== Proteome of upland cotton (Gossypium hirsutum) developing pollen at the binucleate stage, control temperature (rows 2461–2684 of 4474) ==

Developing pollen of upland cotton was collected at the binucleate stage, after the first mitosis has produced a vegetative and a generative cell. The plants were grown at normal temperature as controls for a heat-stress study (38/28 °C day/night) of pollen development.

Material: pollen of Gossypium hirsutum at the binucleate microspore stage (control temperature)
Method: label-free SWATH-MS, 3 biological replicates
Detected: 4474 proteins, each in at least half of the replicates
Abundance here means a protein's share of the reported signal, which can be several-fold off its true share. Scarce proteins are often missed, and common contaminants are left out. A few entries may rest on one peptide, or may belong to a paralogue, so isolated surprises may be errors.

{"gene or accession": "LOC107929168", "accession": "A0A1U8LN41", "name": "3-isopropylmalate dehydratase large subunit, chloroplastic", "amount (ppm)": 30}
{"gene or accession": "LOC107952099", "accession": "A0A1U8NV58", "name": "Probable bifunctional methylthioribulose-1-phosphate dehydratase/enolase-phosphatase E1", "amount (ppm)": 30}
{"gene or accession": "LOC107907528", "accession": "A0A1U8JJI7", "name": "Transcription factor Pur-alpha 1", "amount (ppm)": 30}
{"gene or accession": "LOC107899410", "accession": "A0A1U8IXF3", "name": "Phosphatidylglycerol/phosphatidylinositol transfer protein DDB_G0282179", "amount (ppm)": 29}
{"gene or accession": "LOC107937189", "accession": "A0A1U8MFA1", "name": "Eukaryotic translation initiation factor", "amount (ppm)": 29}
{"gene or accession": "A0A1U8LPB7", "accession": "A0A1U8LPB7", "name": "", "amount (ppm)": 29}
{"gene or accession": "LOC107935028", "accession": "A0A1U8MBT0", "name": "O-acyltransferase WSD1", "amount (ppm)": 29}
{"gene or accession": "LOC107936478", "accession": "A0A1U8MGL1", "name": "Signal recognition particle 9 kDa protein", "amount (ppm)": 29}
{"gene or accession": "LOC107926851", "accession": "A0A1U8LF80", "name": "DnaJ protein ERDJ3B", "amount (ppm)": 29}
{"gene or accession": "LOC107903355", "accession": "A0A1U8J8B1", "name": "Sulfotransferase", "amount (ppm)": 29}
{"gene or accession": "LOC107895022", "accession": "A0A1U8IC69", "name": "Tubulin-folding cofactor B", "amount (ppm)": 29}
{"gene or accession": "A0A1U8N722", "accession": "A0A1U8N722", "name": "", "amount (ppm)": 29}
{"gene or accession": "LOC107960300", "accession": "A0A1U8PLN3", "name": "Polyadenylate-binding protein-interacting protein 3 isoform X1", "amount (ppm)": 29}
{"gene or accession": "LOC107913173", "accession": "A0A1U8K3S2", "name": "Monocopper oxidase-like protein SKS1", "amount (ppm)": 29}
{"gene or accession": "sdh3", "accession": "Q94FP4", "name": "Succinate dehydrogenase subunit 3", "amount (ppm)": 29}
{"gene or accession": "LOC107917778", "accession": "A0A1U8KPD3", "name": "60S ribosomal protein L36", "amount (ppm)": 29}
{"gene or accession": "LOC107934354", "accession": "A0A1U8M619", "name": "50S ribosomal subunit assembly factor BipA", "amount (ppm)": 29}
{"gene or accession": "LOC107905901", "accession": "A0A1U8JHN8", "name": "Probable carboxylesterase SOBER1-like", "amount (ppm)": 29}
{"gene or accession": "LOC107945584", "accession": "A0A1U8NBE0", "name": "Eukaryotic translation initiation factor 4G isoform X2", "amount (ppm)": 29}
{"gene or accession": "LOC107920007", "accession": "A0A1U8KVB9", "name": "Secretory carrier-associated membrane protein", "amount (ppm)": 29}
{"gene or accession": "A0A1U8HK36", "accession": "A0A1U8HK36", "name": "", "amount (ppm)": 29}
{"gene or accession": "A0A1U8LUK3", "accession": "A0A1U8LUK3", "name": "", "amount (ppm)": 29}
{"gene or accession": "LOC107942751", "accession": "A0A1U8N2A8", "name": "U6 snRNA-associated Sm-like protein LSm8", "amount (ppm)": 29}
{"gene or accession": "LOC107945045", "accession": "A0A1U8N5X0", "name": "Eukaryotic translation initiation factor 4B3", "amount (ppm)": 29}
{"gene or accession": "LOC107892077", "accession": "A0A1U8I9U3", "name": "Uncharacterized protein isoform X10", "amount (ppm)": 29}
{"gene or accession": "LOC107889126", "accession": "A0A1U8HYA9", "name": "Heat shock 70 kDa protein 15", "amount (ppm)": 29}
{"gene or accession": "LOC107901415", "accession": "A0A1U8IXP3", "name": "Long chain acyl-CoA synthetase 9, chloroplastic", "amount (ppm)": 29}
{"gene or accession": "rpl14", "accession": "H9LGZ0", "name": "Large ribosomal subunit protein uL14c", "amount (ppm)": 29}
{"gene or accession": "A0A1U8IHT9", "accession": "A0A1U8IHT9", "name": "", "amount (ppm)": 29}
{"gene or accession": "LOC107926255", "accession": "A0A1U8LH94", "name": "Enhancer of mRNA-decapping protein 4", "amount (ppm)": 29}
{"gene or accession": "LOC107943364", "accession": "A0A1U8N0J0", "name": "Outer envelope pore protein 16-2, chloroplastic isoform X2", "amount (ppm)": 29}
{"gene or accession": "LOC107933096", "accession": "A0A1U8M1Q2", "name": "Glucose-6-phosphate 1-dehydrogenase", "amount (ppm)": 29}
{"gene or accession": "LOC107949178", "accession": "A0A1U8NN79", "name": "KH domain-containing protein At4g18375-like", "amount (ppm)": 28}
{"gene or accession": "LOC107922565", "accession": "A0A1U8L0G9", "name": "Transcription initiation factor TFIID subunit 15", "amount (ppm)": 28}
{"gene or accession": "LOC107927224", "accession": "A0A1U8LJW1", "name": "Large ribosomal subunit protein eL22", "amount (ppm)": 28}
{"gene or accession": "LOC107913677", "accession": "A0A1U8K5S1", "name": "60S ribosomal protein L30", "amount (ppm)": 28}
{"gene or accession": "LOC107949993", "accession": "A0A1U8NQJ1", "name": "ATP-dependent 6-phosphofructokinase", "amount (ppm)": 28}
{"gene or accession": "LOC107930951", "accession": "A0A1U8LXS9", "name": "40S ribosomal protein S13", "amount (ppm)": 28}
{"gene or accession": "LOC107908840", "accession": "A0A1U8JMV1", "name": "Large ribosomal subunit protein uL1c", "amount (ppm)": 28}
{"gene or accession": "LOC107887391", "accession": "A0A1U8HUR8", "name": "Heat shock protein 90-5, chloroplastic isoform X1", "amount (ppm)": 28}
{"gene or accession": "LOC107896228", "accession": "A0A1U8IKA9", "name": "Aminoacyl tRNA synthase complex-interacting multifunctional protein 1", "amount (ppm)": 28}
{"gene or accession": "A0A1U8KFE5", "accession": "A0A1U8KFE5", "name": "", "amount (ppm)": 28}
{"gene or accession": "LOC107953757", "accession": "A0A1U8P0A6", "name": "LOW QUALITY PROTEIN: trafficking protein particle complex II-specific subunit 120 homolog", "amount (ppm)": 28}
{"gene or accession": "LOC107959740", "accession": "A0A1U8PJK1", "name": "23 kDa subunit of oxygen evolving system of photosystem II", "amount (ppm)": 28}
{"gene or accession": "LOC107935483", "accession": "A0A1U8M9R4", "name": "Nascent polypeptide-associated complex subunit alpha-like protein 1", "amount (ppm)": 28}
{"gene or accession": "LOC107914202", "accession": "A0A1U8K7P2", "name": "serine C-palmitoyltransferase", "amount (ppm)": 28}
{"gene or accession": "GhTIP2;3", "accession": "D9DBW6", "name": "Aquaporin TIP2-1", "amount (ppm)": 28}
{"gene or accession": "LOC107955141", "accession": "A0A1U8P560", "name": "Uncharacterized protein At2g39795, mitochondrial", "amount (ppm)": 28}
{"gene or accession": "LOC107937081", "accession": "A0A1U8MEV1", "name": "DnaJ protein ERDJ3A", "amount (ppm)": 28}
{"gene or accession": "LOC107888813", "accession": "A0A1U8HX68", "name": "60S ribosomal protein L6", "amount (ppm)": 28}
{"gene or accession": "LOC107889251", "accession": "A0A1U8HSZ4", "name": "Isovaleryl-CoA dehydrogenase, mitochondrial", "amount (ppm)": 28}
{"gene or accession": "LOC107914298", "accession": "A0A1U8K841", "name": "Aminopeptidase P1 isoform X3", "amount (ppm)": 28}
{"gene or accession": "A0A1U8PC43", "accession": "A0A1U8PC43", "name": "", "amount (ppm)": 28}
{"gene or accession": "LOC107944509", "accession": "A0A1U8N4E0", "name": "soluble epoxide hydrolase", "amount (ppm)": 28}
{"gene or accession": "LOC107890651", "accession": "A0A1U8HXC0", "name": "transaldolase", "amount (ppm)": 28}
{"gene or accession": "A0A1U8HQF7", "accession": "A0A1U8HQF7", "name": "", "amount (ppm)": 28}
{"gene or accession": "LOC107919818", "accession": "A0A1U8KQD0", "name": "Monosaccharide-sensing protein 2-like", "amount (ppm)": 28}
{"gene or accession": "LOC107948140", "accession": "A0A1U8NJ96", "name": "Protein HLB1 isoform X1", "amount (ppm)": 28}
{"gene or accession": "LOC107908772", "accession": "A0A1U8JMM8", "name": "Ras-related protein Rab7 isoform X1", "amount (ppm)": 28}
{"gene or accession": "LOC107949225", "accession": "A0A1U8NND4", "name": "AT-rich interactive domain-containing protein 6 isoform X2", "amount (ppm)": 28}
{"gene or accession": "LOC107954014", "accession": "A0A1U8P1H4", "name": "Glyoxylate/succinic semialdehyde reductase 1", "amount (ppm)": 28}
{"gene or accession": "A0A1U8L9B7", "accession": "A0A1U8L9B7", "name": "", "amount (ppm)": 28}
{"gene or accession": "LOC107960483", "accession": "A0A1U8PPP7", "name": "Uncharacterized PE-PGRS family protein PE_PGRS54-like", "amount (ppm)": 28}
{"gene or accession": "LOC107920125", "accession": "A0A1U8KVT3", "name": "Ribosome-inactivating protein", "amount (ppm)": 28}
{"gene or accession": "UGD3", "accession": "D2WK25", "name": "UDP-glucose 6-dehydrogenase", "amount (ppm)": 28}
{"gene or accession": "LOC107950181", "accession": "A0A1U8NR76", "name": "CBS domain-containing protein CBSCBSPB5 isoform X3", "amount (ppm)": 28}
{"gene or accession": "LOC107927622", "accession": "A0A1U8LM13", "name": "glutathione transferase", "amount (ppm)": 28}
{"gene or accession": "LOC107958732", "accession": "A0A1U8PIN2", "name": "Vacuolar protein sorting-associated protein 32 homolog 2-like", "amount (ppm)": 28}
{"gene or accession": "LOC107912382", "accession": "A0A1U8K4X4", "name": "Uncharacterized protein LOC107912382 isoform X1", "amount (ppm)": 28}
{"gene or accession": "LOC107936763", "accession": "A0A1U8MHE0", "name": "Cell division cycle 5-like protein", "amount (ppm)": 28}
{"gene or accession": "LOC107939403", "accession": "A0A1U8MRQ0", "name": "Ubiquitin domain-containing protein DSK2b", "amount (ppm)": 27}
{"gene or accession": "LOC107887969", "accession": "A0A1U8HNR5", "name": "Protein AGENET DOMAIN (AGD)-CONTAINING P1", "amount (ppm)": 27}
{"gene or accession": "LOC107923704", "accession": "A0A1U8L406", "name": "Mitochondrial phosphate carrier protein 3, mitochondrial", "amount (ppm)": 27}
{"gene or accession": "LOC107963369", "accession": "A0A1U8PW82", "name": "Tubulin-specific chaperone A", "amount (ppm)": 27}
{"gene or accession": "LOC107939164", "accession": "A0A1U8MQY9", "name": "Transmembrane 9 superfamily member", "amount (ppm)": 27}
{"gene or accession": "A0A1U8N4W6", "accession": "A0A1U8N4W6", "name": "", "amount (ppm)": 27}
{"gene or accession": "LOC107913141", "accession": "A0A1U8K8Y2", "name": "DNA-binding protein DDB_G0278111 isoform X1", "amount (ppm)": 27}
{"gene or accession": "LOC107926815", "accession": "A0A1U8LF30", "name": "Flowering locus K homology domain isoform X1", "amount (ppm)": 27}
{"gene or accession": "LOC107888517", "accession": "A0A1U8HQ21", "name": "DNA repair RAD52-like protein 2, chloroplastic isoform X1", "amount (ppm)": 27}
{"gene or accession": "LOC107935907", "accession": "A0A1U8MEL4", "name": "GBF-interacting protein 1-like", "amount (ppm)": 27}
{"gene or accession": "LOC107899050", "accession": "A0A1U8IPZ6", "name": "Guanine nucleotide-binding protein subunit beta-like protein", "amount (ppm)": 27}
{"gene or accession": "LOC107891143", "accession": "A0A1U8I522", "name": "Cell division cycle protein 48 homolog", "amount (ppm)": 27}
{"gene or accession": "LOC107886009", "accession": "A0A1U8HMR8", "name": "Mitochondrial import inner membrane translocase subunit", "amount (ppm)": 27}
{"gene or accession": "A0A1U8JGV1", "accession": "A0A1U8JGV1", "name": "", "amount (ppm)": 27}
{"gene or accession": "LOC107915537", "accession": "A0A1U8KCF3", "name": "6-phosphogluconate dehydrogenase, decarboxylating", "amount (ppm)": 27}
{"gene or accession": "LOC107897376", "accession": "A0A1U8IJG8", "name": "Probable mitochondrial saccharopine dehydrogenase-like oxidoreductase At5g39410", "amount (ppm)": 27}
{"gene or accession": "LOC107914562", "accession": "A0A1U8K925", "name": "alanine--glyoxylate transaminase", "amount (ppm)": 27}
{"gene or accession": "LOC107957476", "accession": "A0A1U8PDX1", "name": "non-specific serine/threonine protein kinase", "amount (ppm)": 27}
{"gene or accession": "A0A1U8JIK3", "accession": "A0A1U8JIK3", "name": "", "amount (ppm)": 27}
{"gene or accession": "LOC107938251", "accession": "A0A1U8MJ63", "name": "2-alkenal reductase (NADP(+)-dependent) isoform X2", "amount (ppm)": 27}
{"gene or accession": "LOC107906123", "accession": "A0A1U8JJL2", "name": "60S ribosomal protein L28-1", "amount (ppm)": 27}
{"gene or accession": "LOC107909137", "accession": "A0A1U8JUW6", "name": "Bifunctional aspartokinase/homoserine dehydrogenase 2, chloroplastic", "amount (ppm)": 27}
{"gene or accession": "LOC107920489", "accession": "A0A1U8KTE1", "name": "Ankyrin-1 isoform X3", "amount (ppm)": 27}
{"gene or accession": "LOC107937814", "accession": "A0A1U8MHK2", "name": "Benzyl alcohol O-benzoyltransferase", "amount (ppm)": 27}
{"gene or accession": "LOC107896221", "accession": "A0A1U8IF77", "name": "Nascent polypeptide-associated complex subunit alpha-like protein 1", "amount (ppm)": 27}
{"gene or accession": "LOC107943995", "accession": "A0A1U8N2I0", "name": "Aldehyde dehydrogenase", "amount (ppm)": 27}
{"gene or accession": "A4GXB7", "accession": "A4GXB7", "name": "Sucrose transporter 1", "amount (ppm)": 27}
{"gene or accession": "A0A1U8JTI4", "accession": "A0A1U8JTI4", "name": "", "amount (ppm)": 27}
{"gene or accession": "LOC107904167", "accession": "A0A1U8JB94", "name": "Protein BTR1 isoform X3", "amount (ppm)": 27}
{"gene or accession": "A0A1U8I3J9", "accession": "A0A1U8I3J9", "name": "", "amount (ppm)": 27}
{"gene or accession": "LOC107951863", "accession": "A0A1U8NWQ5", "name": "Ubiquitin carboxyl-terminal hydrolase", "amount (ppm)": 27}
{"gene or accession": "LOC107904366", "accession": "A0A1U8J776", "name": "NifU-like protein 4, mitochondrial", "amount (ppm)": 26}
{"gene or accession": "LOC107902325", "accession": "A0A1U8J5X9", "name": "60S ribosomal protein L13a-4", "amount (ppm)": 26}
{"gene or accession": "LOC107957705", "accession": "A0A1U8PEN6", "name": "Co-chaperone protein p23", "amount (ppm)": 26}
{"gene or accession": "LOC107952120", "accession": "A0A1U8NVL0", "name": "RNA-binding protein Luc7-like 1 isoform X1", "amount (ppm)": 26}
{"gene or accession": "LOC107935658", "accession": "A0A1U8MAB6", "name": "Sodium/calcium exchanger NCL", "amount (ppm)": 26}
{"gene or accession": "LOC107896697", "accession": "A0A1U8IGX2", "name": "Peroxisomal fatty acid beta-oxidation multifunctional protein MFP2", "amount (ppm)": 26}
{"gene or accession": "LOC107895672", "accession": "A0A1U8IJ76", "name": "glucan endo-1,3-beta-D-glucosidase", "amount (ppm)": 26}
{"gene or accession": "LOC107940325", "accession": "A0A1U8MUL2", "name": "26S proteasome non-ATPase regulatory subunit 14 homolog", "amount (ppm)": 26}
{"gene or accession": "LOC107949754", "accession": "A0A1U8NMA1", "name": "non-specific serine/threonine protein kinase", "amount (ppm)": 26}
{"gene or accession": "LOC107933223", "accession": "A0A1U8M244", "name": "Pectinesterase", "amount (ppm)": 26}
{"gene or accession": "LOC107938083", "accession": "A0A1U8MII9", "name": "PP2A regulatory subunit TAP46", "amount (ppm)": 26}
{"gene or accession": "LOC107949108", "accession": "A0A1U8NMZ4", "name": "Pre-mRNA-splicing factor SYF2", "amount (ppm)": 26}
{"gene or accession": "LOC107903837", "accession": "A0A1U8KZC4", "name": "Peptide-N4-(N-acetyl-beta- glucosaminyl)asparagine amidase A", "amount (ppm)": 26}
{"gene or accession": "LOC107952967", "accession": "A0A1U8P002", "name": "pyridoxal 5'-phosphate synthase", "amount (ppm)": 26}
{"gene or accession": "LOC107924418", "accession": "A0A1U8L6Y1", "name": "Nucleolar protein 56", "amount (ppm)": 26}
{"gene or accession": "LOC107938668", "accession": "A0A1U8MP53", "name": "Huntingtin-interacting protein K", "amount (ppm)": 26}
{"gene or accession": "LOC107955062", "accession": "A0A1U8P562", "name": "glucan endo-1,3-beta-D-glucosidase", "amount (ppm)": 26}
{"gene or accession": "A0A1U8N461", "accession": "A0A1U8N461", "name": "", "amount (ppm)": 26}
{"gene or accession": "LOC107888863", "accession": "A0A1U8HRC7", "name": "Electron transfer flavoprotein subunit beta", "amount (ppm)": 26}
{"gene or accession": "LOC107934027", "accession": "A0A1U8M510", "name": "Villin-2", "amount (ppm)": 26}
{"gene or accession": "LOC107937948", "accession": "A0A1U8MI28", "name": "Two-on-two hemoglobin-3", "amount (ppm)": 26}
{"gene or accession": "LOC107889656", "accession": "A0A1U8HUG1", "name": "Oxysterol-binding protein-related protein 3A", "amount (ppm)": 26}
{"gene or accession": "LOC107932304", "accession": "A0A1U8M290", "name": "Coiled-coil domain-containing protein 124", "amount (ppm)": 26}
{"gene or accession": "LOC107918070", "accession": "A0A1U8KQS5", "name": "peptidylprolyl isomerase", "amount (ppm)": 26}
{"gene or accession": "LOC107922138", "accession": "A0A1U8L2A7", "name": "Non-specific lipid transfer protein GPI-anchored 1", "amount (ppm)": 26}
{"gene or accession": "LOC107926231", "accession": "A0A1U8LD47", "name": "glucose-6-phosphate 1-epimerase", "amount (ppm)": 26}
{"gene or accession": "LOC107897148", "accession": "A0A1U8IQ52", "name": "Protein maph-9", "amount (ppm)": 26}
{"gene or accession": "LOC107944738", "accession": "A0A1U8N528", "name": "cysteine desulfurase", "amount (ppm)": 26}
{"gene or accession": "LOC107945141", "accession": "A0A1U8N9N3", "name": "DNA-directed RNA polymerases II, IV and V subunit 3", "amount (ppm)": 26}
{"gene or accession": "LOC107917858", "accession": "A0A1U8KJS4", "name": "GrpE protein homolog", "amount (ppm)": 26}
{"gene or accession": "A0A1U8HH53", "accession": "A0A1U8HH53", "name": "", "amount (ppm)": 26}
{"gene or accession": "LOC107919968", "accession": "A0A1U8KR46", "name": "Adenylyl cyclase-associated protein", "amount (ppm)": 26}
{"gene or accession": "LOC107924236", "accession": "A0A1U8LAA0", "name": "Pyruvate dehydrogenase E1 component subunit alpha", "amount (ppm)": 26}
{"gene or accession": "LOC107920233", "accession": "A0A1U8KS79", "name": "Glycine-rich RNA-binding protein RZ1A", "amount (ppm)": 26}
{"gene or accession": "LOC107917799", "accession": "A0A1U8KJ90", "name": "Polyadenylate-binding protein RBP45C", "amount (ppm)": 26}
{"gene or accession": "A0A1U8MWW2", "accession": "A0A1U8MWW2", "name": "", "amount (ppm)": 26}
{"gene or accession": "LOC107886464", "accession": "A0A1U8HIK2", "name": "Mitochondrial import receptor subunit TOM20", "amount (ppm)": 26}
{"gene or accession": "LOC107938139", "accession": "B1PBW0", "name": "Tubulin beta chain", "amount (ppm)": 26}
{"gene or accession": "LOC107924291", "accession": "A0A1U8L6F0", "name": "L-dopachrome isomerase", "amount (ppm)": 26}
{"gene or accession": "LOC107904465", "accession": "A0A1U8JCC9", "name": "Long-chain-fatty-acid--CoA ligase", "amount (ppm)": 26}
{"gene or accession": "LOC107920890", "accession": "A0A1U8KZJ7", "name": "40S ribosomal protein S13", "amount (ppm)": 26}
{"gene or accession": "A0A1U8PJK4", "accession": "A0A1U8PJK4", "name": "", "amount (ppm)": 26}
{"gene or accession": "LOC107900679", "accession": "A0A1U8IUU2", "name": "Methyltransferase", "amount (ppm)": 26}
{"gene or accession": "LOC107923442", "accession": "A0A1U8L3A5", "name": "Chlorophyll a-b binding protein, chloroplastic", "amount (ppm)": 25}
{"gene or accession": "LOC107963730", "accession": "A0A1U8PX02", "name": "Acetyl-CoA acetyltransferase, cytosolic 1 isoform X1", "amount (ppm)": 25}
{"gene or accession": "A0A1U8PU47", "accession": "A0A1U8PU47", "name": "", "amount (ppm)": 25}
{"gene or accession": "ACS2", "accession": "Q2I823", "name": "Long-chain-fatty-acid--CoA ligase", "amount (ppm)": 25}
{"gene or accession": "LOC107957322", "accession": "A0A1U8PAY8", "name": "UPF0613 protein PB24D3.06c", "amount (ppm)": 25}
{"gene or accession": "A0A1U8PBF0", "accession": "A0A1U8PBF0", "name": "", "amount (ppm)": 25}
{"gene or accession": "A0A1U8ND10", "accession": "A0A1U8ND10", "name": "", "amount (ppm)": 25}
{"gene or accession": "LOC107924177", "accession": "A0A1U8L5U4", "name": "Heat shock factor-binding protein", "amount (ppm)": 25}
{"gene or accession": "LOC107945114", "accession": "A0A1U8N665", "name": "Transmembrane emp24 domain-containing protein p24delta4", "amount (ppm)": 25}
{"gene or accession": "A0A1U8N526", "accession": "A0A1U8N526", "name": "", "amount (ppm)": 25}
{"gene or accession": "LOC107927580", "accession": "A0A1U8LHS9", "name": "glutamate--tRNA ligase", "amount (ppm)": 25}
{"gene or accession": "LOC107917789", "accession": "A0A1U8KJF7", "name": "Eukaryotic translation initiation factor 4B2", "amount (ppm)": 25}
{"gene or accession": "LOC107933917", "accession": "A0A1U8M4J6", "name": "UDP-glucose 4,6-dehydratase", "amount (ppm)": 25}
{"gene or accession": "LOC107959817", "accession": "A0A1U8PJV3", "name": "Protein CLP1 homolog", "amount (ppm)": 25}
{"gene or accession": "LOC107933309", "accession": "A0A1U8M618", "name": "WD-40 repeat-containing protein MSI1", "amount (ppm)": 25}
{"gene or accession": "LOC107897699", "accession": "A0A1U8IS21", "name": "Cell division cycle protein 48 homolog", "amount (ppm)": 25}
{"gene or accession": "A0A1U8JPE6", "accession": "A0A1U8JPE6", "name": "", "amount (ppm)": 25}
{"gene or accession": "LOC107925893", "accession": "A0A1U8LFF9", "name": "L-galactono-1,4-lactone dehydrogenase, mitochondrial", "amount (ppm)": 25}
{"gene or accession": "LOC107959489", "accession": "A0A1U8PLH6", "name": "Clathrin interactor EPSIN 1", "amount (ppm)": 25}
{"gene or accession": "LOC107922162", "accession": "A0A1U8KYP8", "name": "Aspartic proteinase-like", "amount (ppm)": 25}
{"gene or accession": "LIM3", "accession": "V9N3F3", "name": "LIM domain-containing protein WLIM2b-like", "amount (ppm)": 25}
{"gene or accession": "LOC107903852", "accession": "A0A1U8JA24", "name": "5-methyltetrahydropteroyltriglutamate--homocysteine S-methyltransferase", "amount (ppm)": 25}
{"gene or accession": "LOC107902058", "accession": "A0A1U8J0D9", "name": "Pre-mRNA-splicing factor SPF27 homolog isoform X2", "amount (ppm)": 25}
{"gene or accession": "LOC107896280", "accession": "A0A1U8IFP4", "name": "Bifunctional protein FolD 4, chloroplastic", "amount (ppm)": 25}
{"gene or accession": "LOC107892025", "accession": "A0A1U8I2K8", "name": "Cytochrome P450 CYP736A12", "amount (ppm)": 25}
{"gene or accession": "LOC107897637", "accession": "A0A1U8IQE0", "name": "NADH dehydrogenase [ubiquinone] 1 alpha subcomplex subunit 8-B", "amount (ppm)": 25}
{"gene or accession": "LOC107886195", "accession": "A0A1U8HQH7", "name": "Ras-related protein RABE1c", "amount (ppm)": 25}
{"gene or accession": "LOC107906692", "accession": "A0A1U8JG52", "name": "Ferredoxin", "amount (ppm)": 25}
{"gene or accession": "LOC107957994", "accession": "A0A1U8PD48", "name": "Probable proteasome inhibitor", "amount (ppm)": 25}
{"gene or accession": "LOC107939441", "accession": "A0A1U8MN65", "name": "Pyruvate dehydrogenase E1 component subunit beta", "amount (ppm)": 25}
{"gene or accession": "LOC107915986", "accession": "A0A1U8KDR8", "name": "Uncharacterized protein At1g28695", "amount (ppm)": 25}
{"gene or accession": "LOC107929946", "accession": "A0A1U8LQX4", "name": "Vacuolar protein sorting-associated protein 2 homolog 1", "amount (ppm)": 25}
{"gene or accession": "LOC107922073", "accession": "A0A1U8KYC4", "name": "ATP-dependent zinc metalloprotease FTSH, chloroplastic", "amount (ppm)": 25}
{"gene or accession": "LOC107927259", "accession": "A0A1U8LGM7", "name": "Eukaryotic translation initiation factor 3 subunit A", "amount (ppm)": 25}
{"gene or accession": "LOC107962001", "accession": "A0A1U8PRA0", "name": "Aminomethyltransferase", "amount (ppm)": 25}
{"gene or accession": "A0A1U8PK19", "accession": "A0A1U8PK19", "name": "", "amount (ppm)": 25}
{"gene or accession": "LOC107940210", "accession": "A0A1U8MQJ6", "name": "Probable aspartyl aminopeptidase", "amount (ppm)": 25}
{"gene or accession": "LOC107951588", "accession": "A0A1U8NVQ8", "name": "Craniofacial development protein 1", "amount (ppm)": 25}
{"gene or accession": "LOC107916390", "accession": "A0A1U8KJL5", "name": "Uncharacterized protein", "amount (ppm)": 25}
{"gene or accession": "LOC107957974", "accession": "A0A1U8PFU6", "name": "Calcium-transporting ATPase 1, endoplasmic reticulum-type", "amount (ppm)": 25}
{"gene or accession": "psbA", "accession": "H9LH00", "name": "Photosystem II protein D1", "amount (ppm)": 25}
{"gene or accession": "A0A1U8JHP4", "accession": "A0A1U8JHP4", "name": "", "amount (ppm)": 25}
{"gene or accession": "LOC107908941", "accession": "A0A1U8JSI6", "name": "Dicarboxylate transporter 2.1, chloroplastic", "amount (ppm)": 25}
{"gene or accession": "A0A1U8KBS6", "accession": "A0A1U8KBS6", "name": "", "amount (ppm)": 25}
{"gene or accession": "LOC107927996", "accession": "A0A1U8LN77", "name": "Translocon-associated protein subunit alpha", "amount (ppm)": 25}
{"gene or accession": "LOC107937731", "accession": "A0A1U8MKQ8", "name": "WD-40 repeat-containing protein MSI4", "amount (ppm)": 25}
{"gene or accession": "LOC107945993", "accession": "A0A1U8N993", "name": "Vacuolar protein sorting-associated protein 51 homolog", "amount (ppm)": 25}
{"gene or accession": "LOC107947320", "accession": "A0A1U8NEH6", "name": "DnaJ homolog subfamily C member 17", "amount (ppm)": 24}
{"gene or accession": "A0A1U8LIF0", "accession": "A0A1U8LIF0", "name": "", "amount (ppm)": 24}
{"gene or accession": "LOC107933571", "accession": "A0A1U8M6K8", "name": "Syntaxin-22", "amount (ppm)": 24}
{"gene or accession": "LOC107945767", "accession": "A0A1U8NBQ3", "name": "Biogenesis of lysosome-related organelles complex 1 subunit 2-like", "amount (ppm)": 24}
{"gene or accession": "A0A1U8K5U9", "accession": "A0A1U8K5U9", "name": "", "amount (ppm)": 24}
{"gene or accession": "LOC107941913", "accession": "A0A1U8MZM6", "name": "Peroxisomal and mitochondrial division factor 2", "amount (ppm)": 24}
{"gene or accession": "LOC107926313", "accession": "A0A1U8LDF3", "name": "Heat shock 70 kDa protein 16", "amount (ppm)": 24}
{"gene or accession": "D2D331", "accession": "D2D331", "name": "Starch synthase, chloroplastic/amyloplastic", "amount (ppm)": 24}
{"gene or accession": "LOC107922521", "accession": "A0A1U8L4R3", "name": "Ribonuclease P protein subunit p25-like protein isoform X1", "amount (ppm)": 24}
{"gene or accession": "LOC107893315", "accession": "A0A1U8I6D8", "name": "Profilin", "amount (ppm)": 24}
{"gene or accession": "A0A1U8IFW2", "accession": "A0A1U8IFW2", "name": "", "amount (ppm)": 24}
{"gene or accession": "LOC107961923", "accession": "A0A1U8PQX8", "name": "Protein ILITYHIA", "amount (ppm)": 24}
{"gene or accession": "LOC107921287", "accession": "A0A1U8KW47", "name": "inorganic diphosphatase", "amount (ppm)": 24}
{"gene or accession": "LOC107888622", "accession": "A0A1U8HQL7", "name": "Transcription factor PRE5", "amount (ppm)": 24}
{"gene or accession": "LOC107942363", "accession": "A0A1U8N102", "name": "Glycosyltransferase", "amount (ppm)": 24}
{"gene or accession": "LOC107913820", "accession": "A0A1U8KAH3", "name": "Epoxide hydrolase A", "amount (ppm)": 24}
{"gene or accession": "A0A1U8Q015", "accession": "A0A1U8Q015", "name": "", "amount (ppm)": 24}
{"gene or accession": "LOC107928566", "accession": "A0A1U8LL54", "name": "Protein RNA-directed DNA methylation 3-like", "amount (ppm)": 24}
{"gene or accession": "LOC107937073", "accession": "A0A1U8MEU2", "name": "Uncharacterized protein At5g01610", "amount (ppm)": 24}
{"gene or accession": "LOC107958352", "accession": "A0A1U8PEL3", "name": "Developmentally-regulated G-protein 2", "amount (ppm)": 24}
{"gene or accession": "LOC107945263", "accession": "A0A1U8N6G6", "name": "Tetraketide alpha-pyrone reductase 2 isoform X1", "amount (ppm)": 24}
{"gene or accession": "LOC107935404", "accession": "A0A1U8MD50", "name": "Endoplasmic reticulum transmembrane protein", "amount (ppm)": 24}
{"gene or accession": "LOC107913821", "accession": "A0A1U8K625", "name": "Ubiquitin receptor RAD23", "amount (ppm)": 24}
{"gene or accession": "A0A1U8L7U0", "accession": "A0A1U8L7U0", "name": "", "amount (ppm)": 24}
{"gene or accession": "LOC107963813", "accession": "A0A1U8PZJ8", "name": "Ribulose bisphosphate carboxylase small subunit, chloroplastic", "amount (ppm)": 24}
{"gene or accession": "A0A1U8JMS0", "accession": "A0A1U8JMS0", "name": "", "amount (ppm)": 24}
{"gene or accession": "LOC107958263", "accession": "A0A1U8PGZ0", "name": "UPF0051 protein ABCI8, chloroplastic", "amount (ppm)": 24}
{"gene or accession": "LOC107916369", "accession": "A0A1U8KK78", "name": "Cysteine-rich repeat secretory protein 38", "amount (ppm)": 24}
{"gene or accession": "LOC107892129", "accession": "A0A1U8I304", "name": "Altered inheritance of mitochondria protein 32-like", "amount (ppm)": 24}
{"gene or accession": "LOC107914346", "accession": "A0A1U8KDJ0", "name": "50S ribosomal protein L7/L12", "amount (ppm)": 24}
{"gene or accession": "LOC107904869", "accession": "A0A1U8JF24", "name": "Cinnamoyl-CoA reductase 1", "amount (ppm)": 24}
{"gene or accession": "LOC107952913", "accession": "A0A1U8NXK8", "name": "histidine--tRNA ligase", "amount (ppm)": 24}
{"gene or accession": "LOC107904999", "accession": "A0A1U8J9N9", "name": "Prolyl-tRNA synthetase associated domain-containing protein 1", "amount (ppm)": 24}